== Mus musculus Purg, Purine-rich element-binding protein gamma [Q8R4E6] ==

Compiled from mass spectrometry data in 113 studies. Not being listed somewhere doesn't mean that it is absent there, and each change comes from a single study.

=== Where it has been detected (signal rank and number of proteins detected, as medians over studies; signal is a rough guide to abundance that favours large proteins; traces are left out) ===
* forebrain excitatory neurons  no. 590 of 4700 (1 study)
* thoracic aorta  no. 1300 of 7900 (1 study)
* primary neurons  no. 1600 of 9200 (1 study)
* brainstem  no. 1300 of 5000 (2 studies, 780 to 1700)
* hippocampal CA pyramidal cell layer  no. 1200 of 3800 (1 study)
* dorsal root ganglion  no. 2000 of 7900 (3 studies, 1200 to 2400)
* striatum  no. 2000 of 6500 (5 studies, 1200 to 3000)
* hippocampal neurons  no. 2200 of 7300 (2 studies, 1500 to 2800)
* nucleus accumbens  no. 1800 of 5400 (1 study)
* neural retina  no. 2100 of 6200 (2 studies, 1500 to 2800)
* cortical neurons  no. 2000 of 5400 (6 studies, 1100 to 3100)
* cerebral cortex  no. 2300 of 6300 (11 studies, middle half 1900 to 2700)
* cerebellum  no. 2500 of 6600 (5 studies, 1900 to 4200)
* hippocampus  no. 2300 of 5300 (21 studies, middle half 2000 to 2600)
* prefrontal cortex  no. 2600 of 6200 (3 studies, 1800 to 3300)
* thalamus  no. 3100 of 8800 (1 study)
* brain  no. 2700 of 5800 (32 studies, middle half 2100 to 3200)
* cortex  no. 2300 of 4200 (1 study)
* retina  no. 3000 of 5900 (6 studies, 1800 to 3400)
* dentate gyrus granule cell layer  no. 2400 of 3700 (1 study)
* cortical neurons (Mus musculus with West Nile virus)  no. 2700 of 4800 (1 study)
* cultured hippocampal neurons  no. 2800 of 4400 (1 study)
* cortico-hippocampal neurons  no. 2700 of 4000 (1 study)
* spinal cord  no. 3100 of 5100 (2 studies, 2000 to 4300)
* midbrain  no. 3300 of 5100 (1 study)
* hypothalamus  no. 4000 of 6600 (2 studies, 3700 to 4400)
* NIH-3T3 cells  no. 3800 of 5700 (1 study)
* testis  no. 5700 of 8600 (1 study)
* kidney  no. 7200 of 11000 (1 study)

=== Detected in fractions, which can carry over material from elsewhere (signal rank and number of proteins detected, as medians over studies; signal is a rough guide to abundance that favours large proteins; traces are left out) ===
* striatum, synaptosomes  no. 1300 of 7800 (1 study)
* frontal cortex, synaptosomes  no. 840 of 3000 (1 study)
* cortical neuron soma, soma  no. 1200 of 5800 (1 study)
* inferior colliculus, synaptosome-enriched P2 fraction  no. 1100 of 4700 (1 study)
* cerebral cortex, cytosol  no. 2100 of 8200 (1 study)
* hippocampus, cytosol  no. 2100 of 7800 (1 study)

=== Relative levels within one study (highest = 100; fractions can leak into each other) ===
* brain 100, kidney 24, liver 20
* dorsal root ganglion 100, dorsal spinal cord 12
* frontal cortex 100, hippocampus 97, olfactory bulb 83, septum 61, down to tectum 47

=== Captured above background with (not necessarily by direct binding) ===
* UV cross-linked vs non-cross-linked, wild type [RNA-bound peptides from brain cells of 12-week-old wild-type and R6/2 Huntington's disease model mice]: 620x (n=5)
* MECP2 BioID pull-down vs luciferase BioID control [BioID streptavidin pull-downs from cultured mouse cortical neurons]: 2.4x (n=3)
* TGOLN BioID pull-down vs luciferase BioID control [BioID streptavidin pull-downs from cultured mouse cortical neurons]: 2.2x (n=3)
* Advillin-Cre TurboID vs Cre-negative control, both given biotin water [streptavidin pull-downs from L3-L5 dorsal root ganglia of adult mice fed biotin water]: 7.3x (n=8)
* anti-α1 IP vs anti-Gria2/3 control IP [immunoprecipitates from mouse olfactory bulb extract]: 2.3x (n=4)
* APEX2 labeling vs APEX2-negative control [streptavidin pull-downs from ventral midbrain of adult mice with APEX2 expressed in dopaminergic neurons]: quantified only in VM APEX2 (n=4)

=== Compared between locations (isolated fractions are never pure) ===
* brain capillary fraction vs whole brain lysate [Mus musculus]: 3.1x lower (n=4)
* cerebellum vs frontal cortex [Mus musculus]: 1.9x lower (n=8)
* dentate gyrus granule cells vs CA pyramidal cells [Mus musculus]: 3.1x lower (n=2)
* dorsal spinal cord vs dorsal root ganglia [Mus musculus]: 8.2x lower (n=6)
* kidney vs brain [Mus musculus]: 4.2x lower (n=2)
* liver vs brain [Mus musculus]: 5.1x lower (n=2)

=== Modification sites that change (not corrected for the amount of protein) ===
* S144 phosphorylation (Q8R4E6): pilocarpine-induced status epilepticus vs mock treatment, both 4 h after, diazepam given to both [hippocampus of adult male C57BL/6N mice]: 1.4x higher (n=4)
* S159 phosphorylation (Q8R4E6): insulin (100 nM, 10 min) vs no insulin, in MPQ-treated cells [mouse 3T3-L1 adipocytes differentiated in culture]: 1.6x lower (n=4)
* S159 phosphorylation (Q8R4E6): dexamethasone vs untreated, both insulin-stimulated [mouse 3T3-L1 adipocytes differentiated in culture]: 1.7x lower (n=4)
* S159 phosphorylation (Q8R4E6): TNF vs untreated, both insulin-stimulated [mouse 3T3-L1 adipocytes differentiated in culture]: 1.6x lower (n=4)
* S159 phosphorylation (Q8R4E6): compound 258 (30 min) vs vehicle (30 min) [muscle bundles of mice]: 6.1x higher (n=5)
* S159 and/or S163 and/or S166 phosphorylation (Q8R4E6): 450 mOsm/l medium vs 350 mOsm/l control, both at 37 °C [quiescent primary lung fibroblasts from mice, grown to confluence in culture]: 1.6x higher (n=2)
* S163 phosphorylation (Q8R4E6): insulin (100 nM, 10 min) vs no insulin, in MPQ-treated cells [mouse 3T3-L1 adipocytes differentiated in culture]: 1.8x lower (n=4)
* S163 phosphorylation (Q8R4E6): TNF vs untreated, both insulin-stimulated [mouse 3T3-L1 adipocytes differentiated in culture]: 1.8x lower (n=4)
* S166 phosphorylation (Q8R4E6): insulin (100 nM, 10 min) vs no insulin, in MPQ-treated cells [mouse 3T3-L1 adipocytes differentiated in culture]: 1.5x lower (n=4)
* S166 phosphorylation (Q8R4E6): TNF vs untreated, both insulin-stimulated [mouse 3T3-L1 adipocytes differentiated in culture]: 1.6x lower (n=4)
* S342 phosphorylation (Q8R4E6): TNF vs untreated, both unstimulated [mouse 3T3-L1 adipocytes differentiated in culture]: 1.5x lower (n=4)